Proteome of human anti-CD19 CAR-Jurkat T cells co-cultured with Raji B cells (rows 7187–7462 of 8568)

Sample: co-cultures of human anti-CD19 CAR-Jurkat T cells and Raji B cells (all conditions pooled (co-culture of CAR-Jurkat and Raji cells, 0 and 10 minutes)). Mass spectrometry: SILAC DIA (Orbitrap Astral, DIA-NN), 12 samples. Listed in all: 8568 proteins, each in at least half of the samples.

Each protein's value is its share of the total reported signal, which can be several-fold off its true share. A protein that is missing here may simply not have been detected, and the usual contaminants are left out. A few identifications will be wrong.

- IFT140 [Q96RY7]: 7.9 ppm
- GABPB1 [Q06547]: 7.9 ppm
- PDE3B [Q13370]: 7.9 ppm
- CYTIP [O60759]: 7.9 ppm, detected in 11 of 12
- TMEM115 [Q12893]: 7.9 ppm, detected in 11 of 12
- ZBTB24 [O43167]: 7.9 ppm
- IRF4 [Q15306]: 7.9 ppm
- EPC2 [Q52LR7]: 7.9 ppm
- RAD54L [Q92698]: 7.9 ppm
- NFIA [Q12857]: 7.9 ppm
- EPHB2 [P29323]: 7.9 ppm
- RFLNB [Q8N5W9]: 7.8 ppm
- PDK2 [Q15119]: 7.8 ppm
- AGGF1 [Q8N302]: 7.8 ppm
- MAN2B2 [Q9Y2E5]: 7.8 ppm
- ZBTB43 [O43298]: 7.8 ppm
- FANCM [Q8IYD8]: 7.8 ppm
- PDCD7 [Q8N8D1]: 7.8 ppm
- C6orf136 [Q5SQH8]: 7.8 ppm
- ADAM19 [Q9H013]: 7.8 ppm, detected in 11 of 12
- HSPBAP1 [Q96EW2]: 7.8 ppm
- MCOLN2 [Q8IZK6]: 7.8 ppm
- DPH7 [Q9BTV6]: 7.8 ppm
- ING3 [Q9NXR8]: 7.8 ppm
- JAK3 [P52333]: 7.8 ppm
- GPR180 [Q86V85]: 7.8 ppm
- OTUD5 [Q96G74]: 7.7 ppm
- C12orf57 [Q99622]: 7.7 ppm
- TXNRD3 [Q86VQ6]: 7.7 ppm
- OSBPL5 [Q9H0X9]: 7.7 ppm
- ALKBH8 [Q96BT7]: 7.7 ppm
- YAF2 [Q8IY57]: 7.7 ppm, detected in 11 of 12
- CCDC14 [Q49A88]: 7.7 ppm
- ZNF414 [Q96IQ9]: 7.7 ppm
- MAPKAPK5 [Q8IW41]: 7.7 ppm
- STARD10 [Q9Y365]: 7.7 ppm
- OSBP2 [Q969R2]: 7.7 ppm, detected in 11 of 12
- ARL6IP6 [Q8N6S5]: 7.7 ppm
- TRERF1 [Q96PN7]: 7.7 ppm
- IMMP2L [Q96T52]: 7.7 ppm, detected in 11 of 12
- SIPA1L2 [Q9P2F8]: 7.7 ppm
- ZC3H6 [P61129]: 7.7 ppm, detected in 10 of 12
- UPP1 [Q16831]: 7.7 ppm
- PHACTR2 [O75167]: 7.6 ppm
- TMEM131 [Q92545]: 7.6 ppm
- DEPDC1B [Q8WUY9]: 7.6 ppm
- DDX12P [Q92771]: 7.6 ppm
- RBSN [Q9H1K0]: 7.6 ppm
- SNAPC4 [Q5SXM2]: 7.6 ppm
- BORA [Q6PGQ7]: 7.6 ppm, detected in 10 of 12
- JMJD4 [Q9H9V9]: 7.6 ppm
- TIMM10B [Q9Y5J6]: 7.6 ppm
- PDE4D [Q08499]: 7.6 ppm
- FCHO2 [Q0JRZ9]: 7.6 ppm
- NMRK1 [Q9NWW6]: 7.6 ppm
- ITPKC [Q96DU7]: 7.6 ppm
- STK11 [Q15831]: 7.6 ppm
- TMEM38B [Q9NVV0]: 7.6 ppm
- CUL9 [Q8IWT3]: 7.6 ppm
- RUBCNL [Q9H714]: 7.6 ppm
- SLC38A7 [Q9NVC3]: 7.6 ppm
- SLAIN1 [Q8ND83]: 7.6 ppm
- SLC43A1 [O75387]: 7.6 ppm
- DAPP1 [Q9UN19]: 7.6 ppm
- GNA12 [Q03113]: 7.6 ppm
- DCUN1D3 [Q8IWE4]: 7.6 ppm
- ANGEL2 [Q5VTE6]: 7.6 ppm
- NTAN1 [Q96AB6]: 7.6 ppm
- NOVA1 [P51513]: 7.6 ppm
- GNPTAB [Q3T906]: 7.6 ppm
- FBRS [Q9HAH7]: 7.6 ppm
- LIAS [O43766]: 7.6 ppm
- CENPN [Q96H22]: 7.5 ppm
- RBM4B [Q9BQ04]: 7.5 ppm
- IFT81 [Q8WYA0]: 7.5 ppm
- STYX [Q8WUJ0]: 7.5 ppm
- TAF1B [Q53T94]: 7.5 ppm
- JRKL [Q9Y4A0]: 7.5 ppm
- PREX1 [Q8TCU6]: 7.5 ppm
- ELL2 [O00472]: 7.5 ppm, detected in 6 of 12
- GPAM [Q9HCL2]: 7.5 ppm
- ANKRD49 [Q8WVL7]: 7.5 ppm
- CBR3 [O75828]: 7.5 ppm
- GIGYF1 [O75420]: 7.5 ppm
- CCDC127 [Q96BQ5]: 7.5 ppm
- SMYD4 [Q8IYR2]: 7.5 ppm
- PTPRN2 [Q92932]: 7.5 ppm
- TXNDC11 [Q6PKC3]: 7.5 ppm
- GSDME [O60443]: 7.5 ppm
- S1PR2 [O95136]: 7.5 ppm
- MTERF1 [Q99551]: 7.5 ppm
- USP33 [Q8TEY7]: 7.4 ppm
- RETREG1 [Q9H6L5]: 7.4 ppm
- CD55 [P08174]: 7.4 ppm
- ZNF460 [Q14592]: 7.4 ppm
- SLC35F2 [Q8IXU6]: 7.4 ppm
- EXTL2 [Q9UBQ6]: 7.4 ppm
- SHARPIN [Q9H0F6]: 7.4 ppm
- STIL [Q15468]: 7.4 ppm
- B4GALT3 [O60512]: 7.4 ppm
- C1orf50 [Q9BV19]: 7.4 ppm
- LSAMP [Q13449]: 7.4 ppm
- RNF4 [P78317]: 7.4 ppm
- R3HDM4 [Q96D70]: 7.4 ppm
- MT-CYB [P00156]: 7.4 ppm
- CREBZF [Q9NS37]: 7.3 ppm, detected in 9 of 12
- METTL2A [Q96IZ6]: 7.3 ppm
- ESCO1 [Q5FWF5]: 7.3 ppm
- ZMAT3 [Q9HA38]: 7.3 ppm
- IGF1R [P08069]: 7.3 ppm
- SCAP [Q12770]: 7.3 ppm
- FRY [Q5TBA9]: 7.3 ppm
- GTPBP2 [Q9BX10]: 7.3 ppm
- TMEM167B [Q9NRX6]: 7.3 ppm
- PPP1R11 [O60927]: 7.3 ppm
- PRDM4 [Q9UKN5]: 7.3 ppm
- OGN [P20774]: 7.3 ppm, detected in 11 of 12
- DVL3 [Q92997]: 7.3 ppm
- SLC4A8 [Q2Y0W8]: 7.3 ppm
- C19orf25 [Q9UFG5]: 7.3 ppm
- MRNIP [Q6NTE8]: 7.3 ppm
- EVI5L [Q96CN4]: 7.3 ppm
- ID1 [P41134]: 7.3 ppm
- TAF4B [Q92750]: 7.3 ppm
- ZNF526 [Q8TF50]: 7.2 ppm
- ZEB1 [P37275]: 7.2 ppm
- SYNE3 [Q6ZMZ3]: 7.2 ppm
- PDLIM2 [Q96JY6]: 7.2 ppm
- MAGI3 [Q5TCQ9]: 7.2 ppm
- NPRL2 [Q8WTW4]: 7.2 ppm
- SNX16 [P57768]: 7.2 ppm
- EPB41L1 [Q9H4G0]: 7.2 ppm
- IL1R2 [P27930]: 7.2 ppm, detected in 10 of 12
- POLD4 [Q9HCU8]: 7.2 ppm
- ATF6B [Q99941]: 7.2 ppm
- DEPTOR [Q8TB45]: 7.2 ppm
- FANCB [Q8NB91]: 7.2 ppm
- RETREG2 [Q8NC44]: 7.2 ppm
- FBH1 [Q8NFZ0]: 7.2 ppm
- TNFRSF17 [Q02223]: 7.2 ppm, detected in 10 of 12
- LMF1 [Q96S06]: 7.2 ppm
- ELL3 [Q9HB65]: 7.2 ppm
- TMC8 [Q8IU68]: 7.2 ppm
- MIIP [Q5JXC2]: 7.2 ppm
- DERL2 [Q9GZP9]: 7.2 ppm
- CRTC1 [Q6UUV9]: 7.2 ppm
- ZNF267 [Q14586]: 7.2 ppm
- SRF [P11831]: 7.2 ppm
- NAB2 [Q15742]: 7.2 ppm
- B3GNTL1 [Q67FW5]: 7.2 ppm
- ZNF142 [P52746]: 7.1 ppm
- ABHD5 [Q8WTS1]: 7.1 ppm
- KANK1 [Q14678]: 7.1 ppm, detected in 10 of 12
- TMBIM1 [Q969X1]: 7.1 ppm
- BMAL1 [O00327]: 7.1 ppm
- NET1 [Q7Z628]: 7.1 ppm
- CYP17A1 [P05093]: 7.1 ppm, detected in 10 of 12
- FAM177A1 [Q8N128]: 7.1 ppm
- PTPMT1 [Q8WUK0]: 7.1 ppm
- FEZ2 [Q9UHY8]: 7.1 ppm
- IFT88 [Q13099]: 7.1 ppm
- SLC25A36 [Q96CQ1]: 7.1 ppm
- CEP120 [Q8N960]: 7.1 ppm
- STX11 [O75558]: 7.1 ppm
- ARG2 [P78540]: 7.1 ppm
- ADAMTS17 [Q8TE56]: 7.1 ppm
- ITPRID2 [P28290]: 7.1 ppm
- HEG1 [Q9ULI3]: 7.1 ppm
- C9orf40 [Q8IXQ3]: 7.1 ppm
- MGAT4A [Q9UM21]: 7.1 ppm
- UBE3B [Q7Z3V4]: 7 ppm
- ABTB2 [Q8N961]: 7 ppm
- DLG3 [Q92796]: 7 ppm
- TRAC/TRA [P01848]: 7 ppm
- FLVCR1 [Q9Y5Y0]: 7 ppm
- ZNF696 [Q9H7X3]: 7 ppm
- PLEKHH1 [Q9ULM0]: 7 ppm, detected in 10 of 12
- CRY2 [Q49AN0]: 7 ppm
- CASP10 [Q92851]: 7 ppm
- B4GALT7 [Q9UBV7]: 7 ppm
- AKIRIN2 [Q53H80]: 7 ppm
- RNF150 [Q9ULK6]: 7 ppm, detected in 11 of 12
- TMEM268 [Q5VZI3]: 7 ppm
- SNX18 [Q96RF0]: 7 ppm
- TJP1 [Q07157]: 7 ppm
- DENND3 [A2RUS2]: 7 ppm
- APLP2 [Q06481]: 7 ppm
- CES3 [Q6UWW8]: 7 ppm
- TMEM50A [O95807]: 7 ppm
- ARHGAP31 [Q2M1Z3]: 7 ppm
- CCDC186 [Q7Z3E2]: 6.9 ppm
- KLHL20 [Q9Y2M5]: 6.9 ppm
- SLC25A46 [Q96AG3]: 6.9 ppm
- CCDC71 [Q8IV32]: 6.9 ppm
- SELENOS [Q9BQE4]: 6.9 ppm
- SUFU [Q9UMX1]: 6.9 ppm
- LPCAT2 [Q7L5N7]: 6.9 ppm
- TDG [Q13569]: 6.9 ppm
- BNIP3L [O60238]: 6.9 ppm
- ZNF8 [P17098]: 6.9 ppm
- PITPNM2 [Q9BZ72]: 6.9 ppm
- ZSCAN25 [Q6NSZ9]: 6.9 ppm
- SCART1 [Q4G0T1]: 6.9 ppm
- PABPC4L [P0CB38]: 6.9 ppm
- LPCAT4 [Q643R3]: 6.9 ppm
- ICE2 [Q659A1]: 6.9 ppm
- OGG1 [O15527]: 6.9 ppm
- CDH2 [P19022]: 6.9 ppm
- RAI14 [Q9P0K7]: 6.9 ppm
- CRCP [O75575]: 6.9 ppm
- DIPK1A [Q5T7M9]: 6.8 ppm
- PIGX [Q8TBF5]: 6.8 ppm
- RNF187 [Q5TA31]: 6.8 ppm
- ZBTB48 [P10074]: 6.8 ppm
- DMPK [Q09013]: 6.8 ppm
- GFI1 [Q99684]: 6.8 ppm, detected in 11 of 12
- FHAD1 [B1AJZ9]: 6.8 ppm
- MSANTD2 [Q6P1R3]: 6.8 ppm
- BLTP1 [Q2LD37]: 6.8 ppm
- NOTCH1 [P46531]: 6.8 ppm
- PBLD [P30039]: 6.8 ppm
- TCHH [Q07283]: 6.8 ppm, detected in 11 of 12
- SNRK [Q9NRH2]: 6.8 ppm
- AASDH [Q4L235]: 6.8 ppm
- THEM4 [Q5T1C6]: 6.8 ppm
- USP30 [Q70CQ3]: 6.8 ppm
- MYL4 [P12829]: 6.8 ppm
- DIPK1B [Q5VUD6]: 6.8 ppm, detected in 10 of 12
- RCOR2 [Q8IZ40]: 6.8 ppm
- ACP6 [Q9NPH0]: 6.8 ppm
- FOXJ2 [Q9P0K8]: 6.8 ppm
- SPATA2L [Q8IUW3]: 6.8 ppm
- ITGB3BP [Q13352]: 6.8 ppm
- ASB1 [Q9Y576]: 6.7 ppm
- AP1AR [Q63HQ0]: 6.7 ppm
- AXIN1 [O15169]: 6.7 ppm
- MCTP2 [Q6DN12]: 6.7 ppm
- LSR [Q86X29]: 6.7 ppm, detected in 11 of 12
- CDPF1 [Q6NVV7]: 6.7 ppm
- ASB13 [Q8WXK3]: 6.7 ppm, detected in 11 of 12
- BAIAP2 [Q9UQB8]: 6.7 ppm
- SLC16A3 [O15427]: 6.7 ppm
- ZNF813 [Q6ZN06]: 6.7 ppm
- RGP1 [Q92546]: 6.7 ppm
- INSR [P06213]: 6.7 ppm
- SPI1 [P17947]: 6.7 ppm
- RNF41 [Q9H4P4]: 6.7 ppm
- PLEKHO1 [Q53GL0]: 6.7 ppm
- COQ10B [Q9H8M1]: 6.7 ppm
- CCDC92 [Q53HC0]: 6.7 ppm
- PRPF40B [Q6NWY9]: 6.7 ppm
- ABITRAM [Q9NX38]: 6.7 ppm
- DLEC1 [Q9Y238]: 6.6 ppm, detected in 7 of 12
- EAF2 [Q96CJ1]: 6.6 ppm
- EFCAB14 [O75071]: 6.6 ppm
- RAB11FIP5 [Q9BXF6]: 6.6 ppm
- TMEM62 [Q0P6H9]: 6.6 ppm
- AIG1 [Q9NVV5]: 6.6 ppm
- PPTC7 [Q8NI37]: 6.6 ppm
- PTAFR [P25105]: 6.6 ppm
- TMEM35B [Q8NCS4]: 6.6 ppm
- MED11 [Q9P086]: 6.6 ppm
- CCNE2 [O96020]: 6.6 ppm
- APEX2 [Q9UBZ4]: 6.6 ppm
- NEK2 [P51955]: 6.6 ppm
- ABHD13 [Q7L211]: 6.6 ppm
- APBB2 [Q92870]: 6.6 ppm
- PPP2R5B [Q15173]: 6.6 ppm
- ZDHHC6 [Q9H6R6]: 6.6 ppm
- SLA [Q13239]: 6.5 ppm
- DSCAM [O60469]: 6.5 ppm, detected in 9 of 12
- SH2B3 [Q9UQQ2]: 6.5 ppm
- LZTS2 [Q9BRK4]: 6.5 ppm, detected in 10 of 12
- PARD6A [Q9NPB6]: 6.5 ppm, detected in 11 of 12
- FAT4 [Q6V0I7]: 6.5 ppm
- SERPINB1 [P30740]: 6.5 ppm, detected in 6 of 12